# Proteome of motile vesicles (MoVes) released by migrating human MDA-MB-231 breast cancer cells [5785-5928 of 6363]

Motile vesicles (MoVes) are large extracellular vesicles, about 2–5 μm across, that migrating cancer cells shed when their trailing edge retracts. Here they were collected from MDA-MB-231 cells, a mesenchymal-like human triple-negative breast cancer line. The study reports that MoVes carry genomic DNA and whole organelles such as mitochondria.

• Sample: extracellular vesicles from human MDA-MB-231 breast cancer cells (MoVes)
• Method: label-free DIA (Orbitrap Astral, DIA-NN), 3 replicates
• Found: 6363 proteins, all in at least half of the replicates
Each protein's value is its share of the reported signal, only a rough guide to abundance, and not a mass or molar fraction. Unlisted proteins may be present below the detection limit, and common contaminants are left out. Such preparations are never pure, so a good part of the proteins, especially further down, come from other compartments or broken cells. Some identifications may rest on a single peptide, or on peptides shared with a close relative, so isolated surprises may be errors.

| rank | gene name | protein id | name | share (ppm) | seen in | usual location |
| --- | --- | --- | --- | --- | --- | --- |
| 5785 | DYNC2H1 | Q8NCM8 | Cytoplasmic dynein 2 heavy chain 1 | 3.1 | 3/3 | cytoplasm and cytoskeleton |
| 5786 | HTATSF1 | O43719 | 17S U2 SnRNP complex component HTATSF1 | 3.1 | 3/3 | nucleus and chromosome |
| 5787 | ARHGAP45 | Q92619 | Rho GTPase-activating protein 45 | 3.1 | 3/3 | cytoplasm and cell projection |
| 5788 | LIPG | Q9Y5X9 | Endothelial lipase | 3.1 | 3/3 | secreted |
| 5789 | APLF | Q8IW19 | Aprataxin and PNK-like factor | 3.1 | 3/3 | nucleus and chromosome |
| 5790 | RPA3 | P35244 | Replication protein A 14 kDa subunit | 3.1 | 2/3 | nucleus |
| 5791 | SH3PXD2B | A1X283 | SH3 and PX domain-containing protein 2B | 3.1 | 3/3 | cytoplasm and cell projection |
| 5792 | TRIM27 | P14373 | Zinc finger protein RFP | 3 | 3/3 | nucleus and cytoplasm |
| 5793 | INPP4A | Q96PE3 | Inositol polyphosphate-4-phosphatase type I A | 3 | 3/3 | early endosome membrane and recycling endosome membrane |
| 5794 | LIG4 | P49917 | DNA ligase 4 | 3 | 2/3 | nucleus |
| 5795 | SMARCE1 | Q969G3 | SWI/SNF-related matrix-associated actin-dependent regulator of chromatin subfamily E member 1 | 3 | 3/3 | nucleus |
| 5796 | GTF3C1 | Q12789 | General transcription factor 3C polypeptide 1 | 3 | 2/3 | nucleus |
| 5797 | WWP1 | Q9H0M0 | NEDD4-like E3 ubiquitin-protein ligase WWP1 | 3 | 3/3 | cytoplasm and cell membrane |
| 5798 | NOP9 | Q86U38 | Nucleolar protein 9 | 3 | 3/3 |  |
| 5799 | RAB2B | Q8WUD1 | Ras-related protein Rab-2B | 3 | 3/3 | cell membrane and endoplasmic reticulum |
| 5800 | ORAI3 | Q9BRQ5 | Protein orai-3 | 3 | 3/3 | cell membrane |
| 5801 | POLR2E | P19388 | DNA-directed RNA polymerases I, II, and III subunit RPABC1 | 3 | 3/3 | nucleus and nucleolus |
| 5802 | EBNA1BP2 | Q99848 | Probable rRNA-processing protein EBP2 | 3 | 3/3 | nucleus and nucleolus |
| 5803 | RBM22 | Q9NW64 | Pre-mRNA-splicing factor RBM22 | 3 | 3/3 | nucleus and cytoplasm |
| 5804 | WRAP73 | Q9P2S5 | WD repeat-containing protein WRAP73 | 3 | 3/3 | cytoplasm and cytoskeleton |
| 5805 | PTMA | P06454 | Prothymosin alpha | 3 | 3/3 | nucleus |
| 5806 | SIRT6 | Q8N6T7 | NAD-dependent protein deacylase sirtuin-6 | 3 | 3/3 | nucleus and chromosome |
| 5807 | PDE6D | O43924 | Retinal rod rhodopsin-sensitive cGMP 3',5'-cyclic phosphodiesterase subunit delta | 3 | 3/3 | cytoplasm and cytosol |
| 5808 | NCBP2 | P52298 | Nuclear cap-binding protein subunit 2 | 3 | 3/3 | nucleus and cytoplasm |
| 5809 | TCOF1 | Q13428 | Treacle protein | 3 | 3/3 | nucleus and nucleolus |
| 5810 | TECPR1 | Q7Z6L1 | Tectonin beta-propeller repeat-containing protein 1 | 3 | 3/3 | cytoplasmic vesicle and autophagosome membrane |
| 5811 | DNAJB5 | O75953 | DnaJ homolog subfamily B member 5 | 3 | 2/3 |  |
| 5812 | HDAC11 | Q96DB2 | Histone deacetylase 11 | 3 | 2/3 | nucleus |
| 5813 | AKAP9 | Q99996 | A-kinase anchor protein 9 | 3 | 3/3 | Golgi and cytoplasm |
| 5814 | ATRX | P46100 | Transcriptional regulator ATRX | 3 | 2/3 | nucleus and chromosome |
| 5815 | ARHGAP27 | Q6ZUM4 | Rho GTPase-activating protein 27 | 2.9 | 3/3 | cytoplasm and membrane |
| 5816 | IMP3 | Q9NV31 | U3 small nucleolar ribonucleoprotein protein IMP3 | 2.9 | 3/3 | nucleus and nucleolus |
| 5817 | TAOK2 | Q9UL54 | Serine/threonine-protein kinase TAO2 | 2.9 | 3/3 | cytoplasmic vesicle membrane and cytoplasm |
| 5818 | SPARC | P09486 | SPARC | 2.9 | 3/3 | secreted and extracellular space |
| 5819 | DVL1 | O14640 | Segment polarity protein dishevelled homolog DVL-1 | 2.9 | 3/3 | cell membrane and cytoplasm |
| 5820 | DCP1A | Q9NPI6 | mRNA-decapping enzyme 1A | 2.9 | 2/3 | cytoplasm and p-body |
| 5821 | SLPI | P03973 | Antileukoproteinase | 2.9 | 3/3 | secreted |
| 5822 | BLOC1S5 | Q8TDH9 | Biogenesis of lysosome-related organelles complex 1 subunit 5 | 2.9 | 3/3 |  |
| 5823 | MED27 | Q6P2C8 | Mediator of RNA polymerase II transcription subunit 27 | 2.9 | 2/3 | nucleus |
| 5824 | CSRP2 | Q16527 | Cysteine and glycine-rich protein 2 | 2.9 | 2/3 | nucleus |
| 5825 | SNW1 | Q13573 | SNW domain-containing protein 1 | 2.9 | 3/3 | nucleus |
| 5826 | CASD1 | Q96PB1 | N-acetylneuraminate (7)9-O-acetyltransferase | 2.9 | 3/3 | Golgi |
| 5827 | STARD13 | Q9Y3M8 | StAR-related lipid transfer protein 13 | 2.9 | 3/3 | cytoplasm and membrane |
| 5828 | HSPA1L | P34931 | Heat shock 70 kDa protein 1-like | 2.9 | 3/3 |  |
| 5829 | ZMYM1 | Q5SVZ6 | Zinc finger MYM-type protein 1 | 2.9 | 3/3 | nucleus |
| 5830 | METAP1 | P53582 | Methionine aminopeptidase 1 | 2.9 | 3/3 | cytoplasm |
| 5831 | PLXNA3 | P51805 | Plexin-A3 | 2.9 | 3/3 | cell membrane |
| 5832 | TRIP4 | Q15650 | Activating signal cointegrator 1 | 2.9 | 3/3 | nucleus and cytoplasm |
| 5833 | ARHGEF6 | Q15052 | Rho guanine nucleotide exchange factor 6 | 2.9 | 3/3 | cell projection and lamellipodium |
| 5834 | MIA2 | Q96PC5 | Melanoma inhibitory activity protein 2 | 2.9 | 3/3 | endoplasmic reticulum |
| 5835 | UHRF1 | Q96T88 | E3 ubiquitin-protein ligase UHRF1 | 2.9 | 3/3 | nucleus |
| 5836 | KDM3B | Q7LBC6 | Lysine-specific demethylase 3B | 2.9 | 3/3 | nucleus |
| 5837 | DDX24 | Q9GZR7 | ATP-dependent RNA helicase DDX24 | 2.9 | 3/3 | cytoplasm and nucleus |
| 5838 | PCNP | Q8WW12 | PEST proteolytic signal-containing nuclear protein | 2.9 | 3/3 | nucleus |
| 5839 | MLST8 | Q9BVC4 | Target of rapamycin complex subunit LST8 | 2.9 | 2/3 | lysosome and cytoplasm |
| 5840 | RPA2 | P15927 | Replication protein A 32 kDa subunit | 2.9 | 3/3 | nucleus and pml body |
| 5841 | ZC3H7B | Q9UGR2 | Zinc finger CCCH domain-containing protein 7B | 2.9 | 3/3 | nucleus |
| 5842 | COMMD6 | Q7Z4G1 | COMM domain-containing protein 6 | 2.9 | 3/3 | nucleus and cytoplasm |
| 5843 | WBP1L | Q9NX94 | WW domain binding protein 1-like | 2.9 | 3/3 | membrane |
| 5844 | ZNF598 | Q86UK7 | E3 ubiquitin-protein ligase ZNF598 | 2.9 | 3/3 | cytoplasm and cytosol |
| 5845 | TEX10 | Q9NXF1 | Testis-expressed protein 10 | 2.9 | 3/3 | nucleus and nucleoplasm |
| 5846 | PEX12 | O00623 | Peroxisome assembly protein 12 | 2.8 | 2/3 | peroxisome |
| 5847 | PRELID2 | Q8N945 | PRELI domain-containing protein 2 | 2.8 | 2/3 |  |
| 5848 | SEMA6B | Q9H3T3 | Semaphorin-6B | 2.8 | 3/3 | cell membrane |
| 5849 | ZFYVE9 | O95405 | Zinc finger FYVE domain-containing protein 9 | 2.8 | 3/3 | cytoplasm and early endosome membrane |
| 5850 | CYRIA | Q9H0Q0 | CYFIP-related Rac1 interactor A | 2.8 | 3/3 | membrane |
| 5851 | AMOTL2 | Q9Y2J4 | Angiomotin-like protein 2 | 2.8 | 3/3 | recycling endosome and cytoplasm |
| 5852 | CROCC | Q5TZA2 | Rootletin | 2.8 | 2/3 | cytoplasm and cytoskeleton |
| 5853 | WDR54 | Q9H977 | WD repeat-containing protein 54 | 2.8 | 3/3 | vesicle and cytoplasm |
| 5854 | SRSF10 | O75494 | Serine/arginine-rich splicing factor 10 | 2.8 | 3/3 | nucleus and cytoplasm |
| 5855 | NUDT14 | O95848 | Uridine diphosphate glucose pyrophosphatase NUDT14 | 2.8 | 3/3 | cytoplasm |
| 5856 | MBNL2 | Q5VZF2 | Muscleblind-like protein 2 | 2.8 | 3/3 | nucleus and cytoplasm |
| 5857 | ABHD3 | Q8WU67 | Phospholipase ABHD3 | 2.8 | 2/3 | membrane |
| 5858 | SELENON | Q9NZV5 | Selenoprotein N | 2.8 | 2/3 | endoplasmic reticulum |
| 5859 | PRP4K | Q13523 | Serine/threonine-protein kinase PRP4 homolog | 2.8 | 3/3 | nucleus and chromosome |
| 5860 | PHYKPL | Q8IUZ5 | 5-phosphohydroxy-L-lysine phospho-lyase | 2.8 | 3/3 | mitochondrion |
| 5861 | MED1 | Q15648 | Mediator of RNA polymerase II transcription subunit 1 | 2.8 | 2/3 | nucleus |
| 5862 | GEMIN6 | Q8WXD5 | Gem-associated protein 6 | 2.8 | 3/3 | nucleus and nucleoplasm |
| 5863 | INPP1 | P49441 | Inositol polyphosphate 1-phosphatase | 2.8 | 3/3 |  |
| 5864 | SRR | Q9GZT4 | Serine racemase | 2.8 | 3/3 |  |
| 5865 | ZDHHC14 | Q8IZN3 | Palmitoyltransferase ZDHHC14 | 2.8 | 3/3 | endoplasmic reticulum and Golgi |
| 5866 | ALKBH4 | Q9NXW9 | Alpha-ketoglutarate-dependent dioxygenase alkB homolog 4 | 2.8 | 3/3 | cytoplasm and nucleus |
| 5867 | TCP11L1 | Q9NUJ3 | T-complex protein 11-like protein 1 | 2.8 | 3/3 |  |
| 5868 | MAP7D1 | Q3KQU3 | MAP7 domain-containing protein 1 | 2.8 | 3/3 | cytoplasm and cytoskeleton |
| 5869 | RB1CC1 | Q8TDY2 | RB1-inducible coiled-coil protein 1 | 2.8 | 3/3 | nucleus and cytoplasm |
| 5870 | SART1 | O43290 | U4/U6.U5 tri-snRNP-associated protein 1 | 2.8 | 2/3 | nucleus |
| 5871 | TEC | P42680 | Tyrosine-protein kinase Tec | 2.8 | 3/3 | cytoplasm and cell membrane |
| 5872 | RALGPS2 | Q86X27 | Ras-specific guanine nucleotide-releasing factor RalGPS2 | 2.7 | 3/3 | cytoplasm and cell membrane |
| 5873 | BMS1 | Q14692 | Ribosome biogenesis protein BMS1 homolog | 2.7 | 3/3 | nucleus and nucleolus |
| 5874 | DHDDS | Q86SQ9 | Dehydrodolichyl diphosphate synthase complex subunit DHDDS | 2.7 | 3/3 | endoplasmic reticulum |
| 5875 | BCAS3 | Q9H6U6 | BCAS3 microtubule associated cell migration factor | 2.7 | 2/3 | nucleus and cytoplasm |
| 5876 | ACHE | P22303 | Acetylcholinesterase | 2.7 | 2/3 | synapse and secreted |
| 5877 | UBQLN4 | Q9NRR5 | Ubiquilin-4 | 2.7 | 3/3 | nucleus and cytoplasm |
| 5878 | RBMS2 | Q15434 | RNA-binding motif, single-stranded-interacting protein 2 | 2.7 | 2/3 | nucleus |
| 5879 | REEP4 | Q9H6H4 | Receptor expression-enhancing protein 4 | 2.7 | 3/3 | endoplasmic reticulum |
| 5880 | UPF3B | Q9BZI7 | Regulator of nonsense transcripts 3B | 2.7 | 3/3 | nucleus and cytoplasm |
| 5881 | ACVR1B | P36896 | Activin receptor type-1B | 2.7 | 2/3 | cell membrane |
| 5882 | PERP | Q96FX8 | p53 apoptosis effector related to PMP-22 | 2.7 | 3/3 | cell junction and desmosome |
| 5883 | CSTF2 | P33240 | Cleavage stimulation factor subunit 2 | 2.7 | 3/3 | nucleus |
| 5884 | CLEC3B | P05452 | Tetranectin | 2.7 | 3/3 | secreted |
| 5885 | STAG2 | Q8N3U4 | Cohesin subunit SA-2 | 2.7 | 3/3 | nucleus and chromosome |
| 5886 | TMC7 | Q7Z402 | Transmembrane channel-like protein 7 | 2.7 | 3/3 | membrane |
| 5887 | WASF1 | Q92558 | Actin-binding protein WASF1 | 2.7 | 3/3 | cytoplasm and cytoskeleton |
| 5888 | CORO2A | Q92828 | Coronin-2A | 2.7 | 3/3 |  |
| 5889 | PRR5L | Q6MZQ0 | Proline-rich protein 5-like | 2.7 | 3/3 |  |
| 5890 | CHST7 | Q9NS84 | Carbohydrate sulfotransferase 7 | 2.7 | 2/3 | Golgi |
| 5891 | FN3K | Q9H479 | Fructosamine-3-kinase | 2.7 | 3/3 |  |
| 5892 | CCDC91 | Q7Z6B0 | Coiled-coil domain-containing protein 91 | 2.7 | 3/3 | membrane and Golgi |
| 5893 | BAZ1B | Q9UIG0 | Tyrosine-protein kinase BAZ1B | 2.7 | 3/3 | nucleus |
| 5894 | DNAAF10 | Q96MX6 | Dynein axonemal assembly factor 10 | 2.7 | 3/3 | dynein axonemal particle |
| 5895 | PRRC2C | Q9Y520 | Protein PRRC2C | 2.7 | 3/3 | cytoplasm and stress granule |
| 5896 | LSM14B | Q9BX40 | Protein LSM14 homolog B | 2.7 | 3/3 | cytoplasm and cytoplasmic ribonucleoprotein granule |
| 5897 | HIGD2A | Q9BW72 | HIG1 domain family member 2A, mitochondrial | 2.7 | 3/3 | mitochondrion |
| 5898 | ZDHHC8 | Q9ULC8 | Palmitoyltransferase ZDHHC8 | 2.7 | 3/3 | Golgi and mitochondrion |
| 5899 | LUC7L | Q9NQ29 | Putative RNA-binding protein Luc7-like 1 | 2.7 | 3/3 |  |
| 5900 | MACO1 | Q8N5G2 | Macoilin | 2.7 | 2/3 | nucleus and cell projection |
| 5901 | IWS1 | Q96ST2 | Protein IWS1 homolog | 2.7 | 3/3 | nucleus |
| 5902 | IFRD1 | O00458 | Interferon-related developmental regulator 1 | 2.7 | 3/3 |  |
| 5903 | CNOT11 | Q9UKZ1 | CCR4-NOT transcription complex subunit 11 | 2.7 | 3/3 | cytoplasm and nucleus |
| 5904 | YIPF2 | Q9BWQ6 | Protein YIPF2 | 2.6 | 3/3 | Golgi and late endosome membrane |
| 5905 | RRAD | P55042 | GTP-binding protein RAD | 2.6 | 3/3 | cell membrane |
| 5906 | CCAR1 | Q8IX12 | Cell division cycle and apoptosis regulator protein 1 | 2.6 | 3/3 | cytoplasm and perinuclear region |
| 5907 | SARDH | Q9UL12 | Sarcosine dehydrogenase, mitochondrial | 2.6 | 3/3 | mitochondrion |
| 5908 | SLC18B1 | Q6NT16 | MFS-type transporter SLC18B1 | 2.6 | 3/3 | cytoplasmic vesicle and secretory vesicle membrane |
| 5909 | PAXX | Q9BUH6 | Protein PAXX | 2.6 | 2/3 | nucleus and chromosome |
| 5910 | ALDH1A1 | P00352 | Aldehyde dehydrogenase 1A1 | 2.6 | 3/3 | cytoplasm and cytosol |
| 5911 | NRROS | Q86YC3 | Transforming growth factor beta activator LRRC33 | 2.6 | 3/3 | cell membrane and endoplasmic reticulum |
| 5912 | EED | O75530 | Polycomb protein EED | 2.6 | 2/3 | nucleus and chromosome |
| 5913 | PHLDA3 | Q9Y5J5 | Pleckstrin homology-like domain family A member 3 | 2.6 | 3/3 | cytoplasm and membrane |
| 5914 | WDR75 | Q8IWA0 | WD repeat-containing protein 75 | 2.6 | 3/3 | nucleus and nucleolus |
| 5915 | CUX1 | Q13948 | Protein CASP | 2.6 | 3/3 | Golgi |
| 5916 | LARP6 | Q9BRS8 | La-related protein 6 | 2.6 | 3/3 | cytoplasm and nucleus |
| 5917 | HOMER3 | Q9NSC5 | Homer protein homolog 3 | 2.6 | 3/3 | cytoplasm and postsynaptic density |
| 5918 | SLC43A2 | Q8N370 | Large neutral amino acids transporter small subunit 4 | 2.6 | 3/3 | cell membrane and basolateral cell membrane |
| 5919 | SPAG7 | O75391 | Sperm-associated antigen 7 | 2.6 | 3/3 | nucleus |
| 5920 | TFPI2 | P48307 | Tissue factor pathway inhibitor 2 | 2.6 | 3/3 | secreted |
| 5921 | CLIP2 | Q9UDT6 | CAP-Gly domain-containing linker protein 2 | 2.6 | 3/3 | cytoplasm and cytoskeleton |
| 5922 | ADAM22 | Q9P0K1 | Disintegrin and metalloproteinase domain-containing protein 22 | 2.6 | 3/3 | cell membrane and cell projection |
| 5923 | RBBP5 | Q15291 | Retinoblastoma-binding protein 5 | 2.6 | 3/3 | nucleus |
| 5924 | POLR1E | Q9GZS1 | DNA-directed RNA polymerase I subunit RPA49 | 2.6 | 3/3 | nucleus and nucleolus |
| 5925 | TPCN2 | Q8NHX9 | Two pore channel protein 2 | 2.6 | 3/3 | late endosome membrane and lysosome |
| 5926 | DDX50 | Q9BQ39 | ATP-dependent RNA helicase DDX50 | 2.5 | 2/3 | nucleus and nucleolus |
| 5927 | TBC1D5 | Q92609 | TBC1 domain family member 5 | 2.5 | 3/3 | endosome membrane and cytoplasmic vesicle |
| 5928 | TMEM51 | Q9NW97 | Transmembrane protein 51 | 2.5 | 3/3 | membrane |